Proteome of whole brain from 8-month-old wild-type male mice (1 to 505 of 5054)

These are whole brains of 8-month-old wild-type male mice, used as controls for the 3xTg-AD Alzheimer's model, which carries mutant human APP and MAPT transgenes and a Psen1 M146V knock-in. Mice were decapitated without anaesthesia and the brains frozen without prior perfusion. The protein fraction is the residual pellet after sequential solvent extraction of metabolites and lipids from the same homogenate.

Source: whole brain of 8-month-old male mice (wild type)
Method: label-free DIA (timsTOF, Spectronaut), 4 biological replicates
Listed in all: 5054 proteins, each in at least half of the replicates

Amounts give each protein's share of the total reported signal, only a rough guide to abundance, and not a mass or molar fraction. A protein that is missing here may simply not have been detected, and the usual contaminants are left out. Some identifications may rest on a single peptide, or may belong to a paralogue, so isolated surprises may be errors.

gene,name,abundance (%)
Tubb4b,Tubulin beta-4B chain,2.1
Actb,"Actin, cytoplasmic 1",1.4
Atp1a2,Sodium/potassium-transporting ATPase subunit alpha-2,1.4
Tuba4a,Tubulin alpha-4A chain,1.3
Atp5f1a,"ATP synthase F(1) complex subunit alpha, mitochondrial",1.2
Sptan1,"Spectrin alpha chain, non-erythrocytic 1",1.2
Atp5f1b,"ATP synthase F(1) complex catalytic subunit beta, mitochondrial",1
Hspa8,Heat shock cognate 71 kDa protein,0.98
Mdh2,"Malate dehydrogenase, mitochondrial",0.97
Pkm,Pyruvate kinase PKM,0.89
Cltc,Clathrin heavy chain 1,0.81
Dpysl2,Dihydropyrimidinase-related protein 2,0.8
Ckb,Creatine kinase B-type,0.79
Cnp,"2',3'-cyclic-nucleotide 3'-phosphodiesterase",0.78
Mbp,Myelin basic protein,0.74
Atp1a3,Sodium/potassium-transporting ATPase subunit alpha-3,0.71
Nefm,Neurofilament medium polypeptide,0.6
Sptbn1,"Spectrin beta chain, non-erythrocytic 1",0.59
Gapdh,Glyceraldehyde-3-phosphate dehydrogenase,0.57
Ina,Alpha-internexin,0.56
Slc25a5,ADP/ATP translocase 2,0.55
Aldoa,Fructose-bisphosphate aldolase A,0.54
Stxbp1,Syntaxin-binding protein 1,0.54
Nefl,Neurofilament light polypeptide,0.53
Nsf,Vesicle-fusing ATPase,0.52
Aco2,"Aconitate hydratase, mitochondrial",0.51
Mdh1,"Malate dehydrogenase, cytoplasmic",0.51
Slc25a4,ADP/ATP translocase 1,0.47
Eno2,Gamma-enolase,0.46
Eno1,Alpha-enolase,0.46
Tuba1c,Tubulin alpha-1C chain,0.45
Atp1b1,Sodium/potassium-transporting ATPase subunit beta-1,0.45
Dync1h1,Cytoplasmic dynein 1 heavy chain 1,0.45
H2ac4/H2ac6/H2ac7/…,Histone H2A type 1-B,0.44
Got1,"Aspartate aminotransferase, cytoplasmic",0.44
Dnm1,Dynamin GTPase,0.44
Hsp90ab1,Heat shock protein HSP 90-beta,0.43
Hk1,Hexokinase-1,0.41
Ywhaz,14-3-3 protein zeta/delta,0.41
Atp6v1b2,"V-type proton ATPase subunit B, brain isoform",0.37
H4c1,Histone H4,0.37
Ldhb,L-lactate dehydrogenase B chain,0.37
Got2,"Aspartate aminotransferase, mitochondrial",0.36
Plp1,Myelin proteolipid protein,0.36
Map1a,Microtubule-associated protein 1A,0.33
Tubb3,Tubulin beta-3 chain,0.33
Cs,"Citrate synthase, mitochondrial",0.33
Ckmt1,"Creatine kinase U-type, mitochondrial",0.32
Pebp1,Phosphatidylethanolamine-binding protein 1,0.32
Gnao1,Guanine nucleotide-binding protein G(o) subunit alpha,0.32
Atp1a1,Sodium/potassium-transporting ATPase subunit alpha-1,0.31
Ppia,Peptidyl-prolyl cis-trans isomerase A,0.3
Aldoc,Fructose-bisphosphate aldolase C,0.29
Tpi1,Triosephosphate isomerase,0.29
Prdx5,"Peroxiredoxin-5, mitochondrial",0.27
Glul,Glutamine synthetase,0.27
Pgk1,Phosphoglycerate kinase 1,0.26
Camk2a,Calcium/calmodulin-dependent protein kinase type II subunit alpha,0.26
Eef1a1,Elongation factor 1-alpha 1,0.26
Atp6v1a,V-type proton ATPase catalytic subunit A,0.26
Hspd1,"60 kDa heat shock protein, mitochondrial",0.26
Gfap,Glial fibrillary acidic protein,0.25
Tuba3a,Tubulin alpha-3 chain,0.25
H2bc7/H2bc3/H2bc12/…,Histone H2B type 1-F/J/L,0.25
Syn1,Synapsin-1,0.25
Map2,Microtubule-associated protein,0.25
Uchl1,Ubiquitin carboxyl-terminal hydrolase isozyme L1,0.24
Ap2a1,AP-2 complex subunit alpha-1,0.23
Cfl1,Cofilin-1,0.23
Idh3a,"Isocitrate dehydrogenase [NAD] subunit alpha, mitochondrial",0.23
Plec,Plectin,0.23
Sptbn2,Spectrin beta chain,0.23
Glud1,"Glutamate dehydrogenase 1, mitochondrial",0.23
Mog,Myelin-oligodendrocyte glycoprotein,0.23
Cntn1,Contactin-1,0.22
Hspe1,"10 kDa heat shock protein, mitochondrial",0.22
Hbb-bs,Beta-globin,0.21
Crmp1,Dihydropyrimidinase-related protein 1,0.21
Tubb2b,Tubulin beta-2B chain,0.2
Ca2,Carbonic anhydrase 2,0.2
Tubb5,Tubulin beta-5 chain,0.2
Calm1/Calm2/Calm3,Calmodulin-1,0.2
Uqcrc1,"Cytochrome b-c1 complex subunit 1, mitochondrial",0.2
Syt1,Synaptotagmin-1,0.2
Atp5po,"ATP synthase peripheral stalk subunit OSCP, mitochondrial",0.19
Slc25a12,"Electrogenic aspartate/glutamate antiporter SLC25A12, mitochondrial",0.19
Gpi,Glucose-6-phosphate isomerase,0.19
Hsp90aa1,Heat shock protein HSP 90-alpha,0.19
Gnb2,Guanine nucleotide-binding protein G(I)/G(S)/G(T) subunit beta-2,0.19
Ncam1,Neural cell adhesion molecule 1,0.19
Ldha,L-lactate dehydrogenase A chain,0.19
Pdha1,"Pyruvate dehydrogenase E1 component subunit alpha, somatic form, mitochondrial",0.19
Ndufs1,"NADH-ubiquinone oxidoreductase 75 kDa subunit, mitochondrial",0.19
Pacsin1,Protein kinase C and casein kinase substrate in neurons protein 1,0.19
Rps27a,Ubiquitin-ribosomal protein eS31 fusion protein,0.18
Stx1b,Syntaxin-1B,0.18
Slc25a3,Solute carrier family 25 member 3,0.18
Ywhag,14-3-3 protein gamma,0.18
Prdx6,Peroxiredoxin-6,0.18
Hbb-b2,Hemoglobin subunit beta-2,0.18
Hspa9,"Stress-70 protein, mitochondrial",0.18
Abat,"4-aminobutyrate aminotransferase, mitochondrial",0.17
Coq6,"Ubiquinone biosynthesis monooxygenase COQ6, mitochondrial",0.17
Camk2b,Calcium/calmodulin-dependent protein kinase,0.16
Sh3gl2,Endophilin-A1,0.16
Nfasc,Neurofascin,0.16
Slc1a2,Excitatory amino acid transporter 2,0.16
Prdx2,Peroxiredoxin-2,0.16
Nefh,Neurofilament heavy polypeptide,0.16
Vcp,Transitional endoplasmic reticulum ATPase,0.15
Hnrnpa2b1,Heterogeneous nuclear ribonucleoproteins A2/B1,0.15
Map6,Microtubule-associated protein 6,0.15
Vdac1,Voltage-dependent anion-selective channel protein 1,0.15
Vsnl1,Visinin-like protein 1,0.15
Calb2,Calretinin,0.15
Pgam1,Phosphoglycerate mutase 1,0.15
Ap2b1,AP-2 complex subunit beta,0.15
Ogdh,2-oxoglutarate dehydrogenase complex component E1,0.15
Hpca,Neuron-specific calcium-binding protein hippocalcin,0.15
Tnr,Tenascin-R,0.14
Ank2,Ankyrin-2,0.14
Uba1,Ubiquitin-like modifier-activating enzyme 1,0.14
Atp5pd,"ATP synthase peripheral stalk subunit d, mitochondrial",0.14
Map1b,Microtubule-associated protein 1B,0.14
Dlat,"Dihydrolipoyllysine-residue acetyltransferase component of pyruvate dehydrogenase complex, mitochondrial",0.14
Cox4i1,"Cytochrome c oxidase subunit 4 isoform 1, mitochondrial",0.14
Actn4,Alpha-actinin-4,0.14
Ppp2r1a,Serine/threonine-protein phosphatase 2A 65 kDa regulatory subunit A alpha isoform,0.14
Anxa5,Annexin A5,0.13
Mag,Myelin-associated glycoprotein,0.13
Atp6v0a1,V-type proton ATPase subunit a,0.13
Prdx1,Peroxiredoxin-1,0.13
Glo1,Lactoylglutathione lyase,0.13
Sod2,"Superoxide dismutase [Mn], mitochondrial",0.13
Sirt2,NAD-dependent protein deacetylase sirtuin-2,0.13
Ncdn,Neurochondrin,0.13
Syn2,Synapsin-2,0.13
Bcan,Brevican core protein,0.12
Immt,MICOS complex subunit Mic60,0.12
Atp6v0d1,V-type proton ATPase subunit d 1,0.12
Pdhb,"Pyruvate dehydrogenase E1 component subunit beta, mitochondrial",0.12
Ppp3cb,Serine/threonine-protein phosphatase 2B catalytic subunit beta isoform,0.12
Gstm1,Glutathione S-transferase Mu 1,0.12
Sncb,Beta-synuclein,0.12
Myh10,Myosin-10,0.12
Ppp3ca,Protein phosphatase 3 catalytic subunit alpha,0.12
Gdi2,Rab GDP dissociation inhibitor beta,0.12
Synj1,Synaptojanin-1,0.12
Ywhae,14-3-3 protein epsilon,0.12
Tubb4a,Tubulin beta-4A chain,0.11
Mtco2,Cytochrome c oxidase subunit 2,0.11
Slc3a2,Amino acid transporter heavy chain SLC3A2,0.11
Tkt,Transketolase,0.11
Atp2b1,Plasma membrane calcium-transporting ATPase 1,0.11
Syt2,Synaptotagmin-2,0.11
Eef2,Elongation factor 2,0.11
Uqcrc2,"Cytochrome b-c1 complex subunit 2, mitochondrial",0.11
Cox5b,"Cytochrome c oxidase subunit 5B, mitochondrial",0.11
Dnm1l,Dynamin-1-like protein,0.11
Tppp,Tubulin polymerization-promoting protein,0.11
Dld,"Dihydrolipoyl dehydrogenase, mitochondrial",0.11
Epb41l3,Band 4.1-like protein 3,0.11
Cycs,"Cytochrome c, somatic",0.11
Prdx3,"Thioredoxin-dependent peroxide reductase, mitochondrial",0.11
Myo5a,Unconventional myosin-Va,0.11
Gdi1,Rab GDP dissociation inhibitor alpha,0.11
Acat1,"Acetyl-CoA acetyltransferase, mitochondrial",0.11
Naa15,"N-alpha-acetyltransferase 15, NatA auxiliary subunit",0.1
Tubb2a,Tubulin beta-2A chain,0.1
Fasn,Fatty acid synthase,0.1
Kif3c,Kinesin-like protein KIF3C,0.1
Hspa5,Endoplasmic reticulum chaperone BiP,0.1
Amph,Amphiphysin,0.1
Pdia3,Protein disulfide-isomerase A3,0.1
Stip1,Stress-induced-phosphoprotein 1,0.1
Cand1,Cullin-associated NEDD8-dissociated protein 1,0.1
Npepps,Puromycin-sensitive aminopeptidase,0.1
Basp1,Brain acid soluble protein 1,0.1
Nme1,Nucleoside diphosphate kinase A,0.1
Ndufa4,Cytochrome c oxidase subunit NDUFA4,0.1
Ndufv1,"NADH dehydrogenase [ubiquinone] flavoprotein 1, mitochondrial",0.1
Gnb1,Guanine nucleotide-binding protein G(I)/G(S)/G(T) subunit beta-1,0.1
Septin7,Septin-7,0.1
Bsn,Protein bassoon,0.1
Gpm6a,Neuronal membrane glycoprotein M6-a,0.1
Acot7,Cytosolic acyl coenzyme A thioester hydrolase,0.1
Cox5a,"Cytochrome c oxidase subunit 5A, mitochondrial",0.099
Hpcal4,Hippocalcin-like protein 4,0.099
Anxa6,Annexin A6,0.099
Pygm,"Glycogen phosphorylase, muscle form",0.099
Vdac2,Non-selective voltage-gated ion channel VDAC2,0.098
Snca,Alpha-synuclein,0.098
Pygb,"Glycogen phosphorylase, brain form",0.098
Hspa12a,Heat shock 70 kDa protein 12A,0.096
Ndrg2,Protein NDRG2,0.095
Bin1,Myc box-dependent-interacting protein 1,0.095
Hspa4l,Heat shock 70 kDa protein 4L,0.095
Pvalb,Parvalbumin alpha,0.095
Atp5mf,"ATP synthase F(0) complex subunit f, mitochondrial",0.094
Aldh2,"Aldehyde dehydrogenase, mitochondrial",0.094
Ap2a2,AP-2 complex subunit alpha-2,0.094
Snap25,Synaptosomal-associated protein 25,0.093
Hspa4,Heat shock 70 kDa protein 4,0.093
Pfkm,"ATP-dependent 6-phosphofructokinase, muscle type",0.091
Pcx,Pyruvate carboxylase,0.091
Actc1,"Actin, alpha cardiac muscle 1",0.091
Uqcrfs1,"Cytochrome b-c1 complex subunit Rieske, mitochondrial",0.09
Gtf3c4,General transcription factor 3C polypeptide 4,0.09
Hnrnpk,Heterogeneous nuclear ribonucleoprotein K,0.089
Cyc1,"Cytochrome c1, heme protein, mitochondrial",0.089
Cox6b1,Cytochrome c oxidase subunit 6B1,0.089
Fh,"Fumarate hydratase, mitochondrial",0.088
Ndufs3,"NADH dehydrogenase [ubiquinone] iron-sulfur protein 3, mitochondrial",0.088
Tagln3,Transgelin-3,0.087
Rab11b,Ras-related protein Rab-11B,0.086
Atp5c1,ATP synthase subunit gamma,0.085
Ap2m1,AP-2 complex subunit mu,0.084
Mapt,Microtubule-associated protein,0.084
Ube2n,Ubiquitin-conjugating enzyme E2 N,0.083
Wdr1,WD repeat-containing protein 1,0.083
Hsp90b1,Endoplasmin,0.083
Sucla2,"Succinate--CoA ligase [ADP-forming] subunit beta, mitochondrial",0.083
Atp2b2,Plasma membrane calcium-transporting ATPase 2,0.083
Cadps,Calcium-dependent secretion activator 1,0.082
Tufm,"Elongation factor Tu, mitochondrial",0.082
Gda,Guanine deaminase,0.081
Thy1,Thy-1 membrane glycoprotein,0.081
Ywhah,14-3-3 protein eta,0.081
Tpm3,Tropomyosin alpha-3 chain,0.081
Gpd2,"Glycerol-3-phosphate dehydrogenase, mitochondrial",0.08
Tf,Serotransferrin,0.08
Lsamp,Limbic system-associated membrane protein,0.08
Add1,Alpha-adducin,0.079
Slc25a11,Mitochondrial 2-oxoglutarate/malate carrier protein,0.078
Septin5,Septin-5,0.078
Ddah1,"N(G),N(G)-dimethylarginine dimethylaminohydrolase 1",0.077
Dmxl2,DmX-like protein 2,0.077
Rab3a,Ras-related protein Rab-3A,0.077
Phgdh,D-3-phosphoglycerate dehydrogenase,0.077
Atp6v1c1,V-type proton ATPase subunit C 1,0.076
Gls,"Glutaminase kidney isoform, mitochondrial",0.075
Gstm7,Glutathione S-transferase Mu 7,0.075
Sdhb,"Succinate dehydrogenase [ubiquinone] iron-sulfur subunit, mitochondrial",0.075
Atp5pb,"ATP synthase peripheral stalk subunit b, mitochondrial",0.075
Usp5,Ubiquitin carboxyl-terminal hydrolase 5,0.074
Rtn4,Reticulon-4,0.074
Plcb1,"1-phosphatidylinositol 4,5-bisphosphate phosphodiesterase beta-1",0.074
Pfn1,Profilin-1,0.074
Hadhb,"Trifunctional enzyme subunit beta, mitochondrial",0.074
Pcp4,Calmodulin regulator protein PCP4,0.073
Sfxn3,Sideroflexin-3,0.073
Itpr1,"Inositol 1,4,5-trisphosphate-gated calcium channel ITPR1",0.073
Slc6a11,Sodium- and chloride-dependent GABA transporter 3,0.073
Hnrnpu,Heterogeneous nuclear ribonucleoprotein U,0.072
Mif,Macrophage migration inhibitory factor,0.072
Srcin1,SRC kinase-signaling inhibitor 1,0.072
Cbr1,Carbonyl reductase [NADPH] 1,0.071
Stx1a,Syntaxin-1A,0.071
Actr3,Actin-related protein 3,0.071
Dlst,"Dihydrolipoyllysine-residue succinyltransferase component of 2-oxoglutarate dehydrogenase complex, mitochondrial",0.07
Cox6c,Cytochrome c oxidase subunit 6C,0.07
Ndufv2,"NADH dehydrogenase [ubiquinone] flavoprotein 2, mitochondrial",0.07
Nptn,Neuroplastin,0.07
Ak1,Adenylate kinase isoenzyme 1,0.07
Syngap1,Ras/Rap GTPase-activating protein SynGAP,0.069
Phb1,Prohibitin 1,0.069
Omg,Oligodendrocyte-myelin glycoprotein,0.069
Rida,2-iminobutanoate/2-iminopropanoate deaminase,0.069
Atp2a2,Sarcoplasmic/endoplasmic reticulum calcium ATPase 2,0.069
Aldh5a1,"Succinate-semialdehyde dehydrogenase, mitochondrial",0.069
Ogdhl,Ogdhl protein,0.068
Mapk1,Mitogen-activated protein kinase 1,0.068
Capza2,F-actin-capping protein subunit alpha-2,0.068
Slc12a5,Solute carrier family 12 member 5,0.068
Cct3,T-complex protein 1 subunit gamma,0.067
Rac1,Ras-related C3 botulinum toxin substrate 1,0.067
Hsph1,Heat shock protein 105 kDa,0.067
Atp6v1h,V-type proton ATPase subunit H,0.067
Sdha,"Succinate dehydrogenase [ubiquinone] flavoprotein subunit, mitochondrial",0.067
Atp5f1d,"ATP synthase F(1) complex subunit delta, mitochondrial",0.067
Macf1,Microtubule-actin cross-linking factor 1,0.066
Dlg4,Disks large homolog 4,0.065
Aldh1l1,Cytosolic 10-formyltetrahydrofolate dehydrogenase,0.064
Pafah1b2,Platelet-activating factor acetylhydrolase IB subunit alpha2,0.064
H1-3,Histone H1.3,0.064
Idh3b,Isocitrate dehydrogenase,0.063
Opa1,"Dynamin-like GTPase OPA1, mitochondrial",0.063
Aldh6a1,"Methylmalonate-semialdehyde/malonate-semialdehyde dehydrogenase [acylating], mitochondrial",0.063
Snap91,Clathrin coat assembly protein AP180,0.063
Acly,ATP-citrate synthase,0.063
Ywhaq,14-3-3 protein theta,0.063
Ppp3r1,Calcineurin subunit B type 1,0.063
Ndufa10,"NADH dehydrogenase [ubiquinone] 1 alpha subcomplex subunit 10, mitochondrial",0.063
Gnai2,Guanine nucleotide-binding protein G(i) subunit alpha-2,0.062
Uqcrb,Cytochrome b-c1 complex subunit 7,0.061
Vim,Vimentin,0.061
Ppp2ca,Serine/threonine-protein phosphatase 2A catalytic subunit alpha isoform,0.061
Calr,Calreticulin,0.059
Atp5me,"ATP synthase F(0) complex subunit e, mitochondrial",0.059
Vamp3,Vesicle-associated membrane protein 3,0.059
Cplx1,Complexin-1,0.058
Park7,Parkinson disease protein 7 homolog,0.058
Efhd2,EF-hand domain-containing protein D2,0.058
H3c1,Histone H3.1,0.057
Septin3,Neuronal-specific septin-3,0.057
Ywhab,14-3-3 protein beta/alpha,0.057
Syne1,Nesprin-1,0.057
Ddt,D-dopachrome decarboxylase,0.057
Ank3,Ankyrin-3,0.056
Rap1gds1,Rap1 GTPase-GDP dissociation stimulator 1,0.056
Cct2,T-complex protein 1 subunit beta,0.056
Dctn2,Dynactin subunit 2,0.056
Ddx5,Probable ATP-dependent RNA helicase DDX5,0.056
Rab7a,Ras-related protein Rab-7a,0.056
Ube2v2,Ubiquitin-conjugating enzyme E2 variant 2,0.056
Napb,Beta-soluble NSF attachment protein,0.055
Pcsk1n,ProSAAS,0.055
Sv2a,Synaptic vesicle glycoprotein 2A,0.055
Ppib,Peptidyl-prolyl cis-trans isomerase B,0.055
Nipsnap1,Protein NipSnap homolog 1,0.054
Ntm,Neurotrimin,0.054
Ndufb10,NADH dehydrogenase [ubiquinone] 1 beta subcomplex subunit 10,0.054
Ncan,Neurocan core protein,0.054
Psap,Prosaposin,0.054
Pfkl,"ATP-dependent 6-phosphofructokinase, liver type",0.053
Apoa1,Apolipoprotein A-I,0.053
Phb2,Prohibitin-2,0.052
Itsn2,Intersectin-2,0.052
Sptb,Spectrin beta chain,0.052
Napg,Gamma-soluble NSF attachment protein,0.052
Hint1,Adenosine 5'-monophosphoramidase HINT1,0.052
Sod1,Superoxide dismutase [Cu-Zn],0.052
Atp1b2,Sodium/potassium-transporting ATPase subunit beta-2,0.051
Slc25a22,Mitochondrial glutamate carrier 1,0.051
Syp,Synaptophysin,0.051
Rap1a,Ras-related protein Rap-1A,0.051
Fabp5,Fatty acid-binding protein 5,0.051
Matr3,Matrin-3,0.05
Mapre3,Microtubule-associated protein RP/EB family member 3,0.05
Pclo,Protein piccolo,0.05
Fscn1,Fascin,0.05
Lrp1,Prolow-density lipoprotein receptor-related protein 1,0.05
Hnrnpa3,Heterogeneous nuclear ribonucleoprotein A3,0.05
Dbi,Acyl-CoA-binding protein,0.05
Prkcg,Protein kinase C gamma type,0.049
Arf3,ADP-ribosylation factor 3,0.049
Cntnap1,Contactin-associated protein 1,0.049
Vcan,Versican core protein,0.049
Igsf8,Immunoglobulin superfamily member 8,0.049
Ran,GTP-binding nuclear protein Ran,0.049
Cct8,T-complex protein 1 subunit theta,0.049
Epb41l1,Band 4.1-like protein 1,0.048
Coro1a,Coronin-1A,0.048
Vdac3,Non-selective voltage-gated ion channel VDAC3,0.048
Etfb,Electron transfer flavoprotein subunit beta,0.048
Septin8,Septin-8,0.048
Arhgdia,Rho GDP-dissociation inhibitor 1,0.048
Eef1a2,Elongation factor 1-alpha 2,0.048
Crym,Ketimine reductase mu-crystallin,0.047
Ndufs2,"NADH dehydrogenase [ubiquinone] iron-sulfur protein 2, mitochondrial",0.047
Tomm70,Mitochondrial import receptor subunit TOM70,0.047
Gpm6b,Neuronal membrane glycoprotein M6-b,0.047
Ahcyl2,Putative adenosylhomocysteinase 3,0.047
Kpnb1,Importin subunit beta-1,0.047
Hspa1l,Heat shock 70 kDa protein 1-like,0.047
Dctn1,Dynactin subunit 1,0.047
Tln2,Talin-2,0.046
Tcp1,T-complex protein 1 subunit alpha,0.046
Lmna,Prelamin-A/C,0.046
Necap1,Adaptin ear-binding coat-associated protein 1,0.046
Ptprz1,Receptor-type tyrosine-protein phosphatase zeta,0.046
Dpysl4,Dihydropyrimidinase-related protein 4,0.046
Scrn1,Secernin-1,0.046
Eef1g,Elongation factor 1-gamma,0.046
Acsl6,Long chain acyl-CoA synthetase 6 isoform 3,0.046
Pfkp,"ATP-dependent 6-phosphofructokinase, platelet type",0.046
Actr1b,Beta-centractin,0.045
Gstp1,Glutathione S-transferase P 1,0.045
Gna11,Guanine nucleotide-binding protein subunit alpha-11,0.045
Rpsa,Small ribosomal subunit protein uS2,0.045
Fkbp1a,Peptidyl-prolyl cis-trans isomerase FKBP1A,0.045
Hadha,"Trifunctional enzyme subunit alpha, mitochondrial",0.045
Septin11,Septin-11,0.045
Gnaq,Guanine nucleotide-binding protein G(q) subunit alpha,0.045
Cltb,Clathrin light chain B,0.045
Dpysl5,Dihydropyrimidinase-related protein 5,0.044
Rufy3,Protein RUFY3,0.044
Actn1,Alpha-actinin-1,0.044
Slc4a4,Electrogenic sodium bicarbonate cotransporter 1,0.044
Calb1,Calbindin,0.044
Dlg2,Disks large homolog 2,0.044
Dlg1,Disks large homolog 1,0.044
Asrgl1,Isoaspartyl peptidase/L-asparaginase,0.043
Wdr7,WD repeat-containing protein 7,0.043
Add2,Beta-adducin,0.043
Otub1,Ubiquitin thioesterase OTUB1,0.042
Oxct1,"Succinyl-CoA:3-ketoacid coenzyme A transferase 1, mitochondrial",0.042
Dpysl3,Dihydropyrimidinase-related protein 3,0.042
Hnrnpl,Heterogeneous nuclear ribonucleoprotein L,0.042
Rab10,Ras-related protein Rab-10,0.041
Anp32a,Acidic leucine-rich nuclear phosphoprotein 32 family member A,0.041
Ppp1r7,Protein phosphatase 1 regulatory subunit 7,0.041
Pzp,Pregnancy zone protein,0.041
Cct5,T-complex protein 1 subunit epsilon,0.041
Fth1,Ferritin heavy chain,0.041
Atp6v1e1,V-type proton ATPase subunit E 1,0.04
Nckap1,Nck-associated protein 1,0.04
Ndufa13,NADH dehydrogenase [ubiquinone] 1 alpha subcomplex subunit 13,0.04
Me3,"NADP-dependent malic enzyme, mitochondrial",0.04
Hnrnph2,Heterogeneous nuclear ribonucleoprotein H2,0.04
Clta,Clathrin light chain,0.04
Rab1a,Ras-related protein Rab-1A,0.04
Cox7a2,"Cytochrome c oxidase subunit 7A2, mitochondrial",0.04
Sptbn4,Spectrin beta chain,0.039
Gpd1,"Glycerol-3-phosphate dehydrogenase [NAD(+)], cytoplasmic",0.039
Pgam2,Phosphoglycerate mutase 2,0.039
Idh3g,"Isocitrate dehydrogenase [NAD] subunit gamma 1, mitochondrial",0.039
Ndufa12,NADH dehydrogenase [ubiquinone] 1 alpha subcomplex subunit 12,0.039
Negr1,Neuronal growth regulator 1,0.039
Cap2,Adenylyl cyclase-associated protein 2,0.039
Phf24,PHD finger protein 24,0.039
Ndufa2,NADH dehydrogenase [ubiquinone] 1 alpha subcomplex subunit 2,0.039
Ctbp1,C-terminal-binding protein 1,0.039
Ndufa9,"NADH dehydrogenase [ubiquinone] 1 alpha subcomplex subunit 9, mitochondrial",0.039
Psat1,Phosphoserine aminotransferase,0.039
Palm,Paralemmin-1,0.039
Vps35,Vacuolar protein sorting-associated protein 35,0.039
Oxr1,Oxidation resistance protein 1,0.038
Qdpr,Dihydropteridine reductase,0.038
Sh3glb2,Endophilin-B2,0.038
Ctsd,Cathepsin D,0.038
Aak1,AP2-associated protein kinase 1,0.038
Cyrib,CYFIP-related Rac1 interactor B,0.038
Kif5c,Kinesin heavy chain isoform 5C,0.038
Ncl,Nucleolin,0.038
Lmnb2,Lamin-B2,0.038
Sars1,"Serine--tRNA ligase, cytoplasmic",0.038
Dclk1,Serine/threonine-protein kinase DCLK1,0.038
Stmn1,Stathmin,0.038
Cadm2,Cell adhesion molecule 2,0.038
Cct7,T-complex protein 1 subunit eta,0.038
Rab3c,Ras-related protein Rab-3C,0.038
Baiap2,BAR/IMD domain-containing adapter protein 2,0.037
Atp5pf,"ATP synthase peripheral stalk subunit F6, mitochondrial",0.037
Pgm1,Phosphoglucomutase-1,0.037
Macroh2a1,Core histone macro-H2A.1,0.037
Gnai1,Guanine nucleotide-binding protein G(i) subunit alpha-1,0.037
Cndp2,Cytosolic non-specific dipeptidase,0.037
Bsg,Basigin,0.037
Capzb,F-actin-capping protein subunit beta,0.037
Scg2,Secretogranin-2,0.037
Pgrmc1,Membrane-associated progesterone receptor component 1,0.037
Arpc4,Actin-related protein 2/3 complex subunit 4,0.037
Rdx,Radixin,0.037
Dbn1,Drebrin,0.037
Cacna2d1,Voltage-dependent calcium channel subunit alpha-2/delta-1,0.037
Prkacb,cAMP-dependent protein kinase catalytic subunit beta,0.037
Suclg1,"Succinate--CoA ligase [ADP/GDP-forming] subunit alpha, mitochondrial",0.037
Apoe,Apolipoprotein E,0.037
Cct6a,T-complex protein 1 subunit zeta,0.036
Letm1,Mitochondrial proton/calcium exchanger protein,0.036
Ap3b2,AP-3 complex subunit beta-2,0.036
Picalm,Phosphatidylinositol-binding clathrin assembly protein,0.036
Pcbp2,Poly(rC)-binding protein 2,0.036
Impa1,Inositol-1-monophosphatase,0.036
Ppa1,Inorganic pyrophosphatase,0.036
Map1lc3b,Microtubule-associated protein 1 light chain 3 beta,0.036
Mtatp8,ATP synthase F(0) complex subunit 8,0.036
Hapln1,Hyaluronan and proteoglycan link protein 1,0.036
Glod4,Glyoxalase domain-containing protein 4,0.036
Fabp3,"Fatty acid-binding protein, heart",0.036
Gphn,Gephyrin,0.036
Canx,Calnexin,0.035
Syngr3,Synaptogyrin-3,0.035
Dnm3,Dynamin-3,0.035
Phyhipl,Phytanoyl-CoA hydroxylase-interacting protein-like,0.035
Cyfip1,Cytoplasmic FMR1-interacting protein 1,0.035
Csrp1,Cysteine and glycine-rich protein 1,0.035
Iqsec1,IQ motif and SEC7 domain-containing protein 1,0.035
Ap1b1,AP-1 complex subunit beta-1,0.035
P4hb,Protein disulfide-isomerase,0.035
Cct4,T-complex protein 1 subunit delta,0.034
Pi4ka,Phosphatidylinositol 4-kinase alpha,0.034
Ryr2,Ryanodine receptor 2,0.034
Myh9,Myosin-9,0.034
Txn,Thioredoxin,0.034
Hnrnpd,Heterogeneous nuclear ribonucleoprotein D0,0.034
Sgip1,SH3-containing GRB2-like protein 3-interacting protein 1,0.034
Samm50,Sorting and assembly machinery component 50 homolog,0.034
Cyb5b,Cytochrome b5 type B,0.034
Bdh1,"D-beta-hydroxybutyrate dehydrogenase, mitochondrial",0.034
Eif4a2,Eukaryotic initiation factor 4A-II,0.034
Rock2,Rho-associated protein kinase 2,0.034
Gng2,Guanine nucleotide-binding protein G(I)/G(S)/G(O) subunit gamma-2,0.033
Opcml,Opioid-binding protein/cell adhesion molecule-like,0.033
Lrpprc,"Leucine-rich PPR motif-containing protein, mitochondrial",0.033
Lap3,Cytosol aminopeptidase,0.033
Gltp,Glycolipid transfer protein,0.033
Arpc1a,Actin-related protein 2/3 complex subunit 1A,0.033
Slc8a2,Sodium/calcium exchanger 2,0.033
Rtn3,Reticulon-3,0.033
Ank1,Ankyrin-1,0.033
Dpp6,Dipeptidyl aminopeptidase-like protein 6,0.033
Rps9,Small ribosomal subunit protein uS4,0.033
Ppp2r2a,Serine/threonine-protein phosphatase 2A 55 kDa regulatory subunit B alpha isoform,0.033

High-ranking proteins include cytoskeletal tubulins and spectrins, Na+/K+-ATPase subunits, neurofilaments, myelin proteins and enzymes of glycolysis and the citric acid cycle, typical of brain tissue.